**Glycine max LOC100820099 Serine/threonine-protein phosphatase 5**

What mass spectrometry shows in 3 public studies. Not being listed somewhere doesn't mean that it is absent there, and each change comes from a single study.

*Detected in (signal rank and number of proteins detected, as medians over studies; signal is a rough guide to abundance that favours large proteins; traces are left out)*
root | #1300 of 5500 (1 study)
radicle | #1300 of 3100 (1 study)
leaf | #2900 of 7200 (1 study)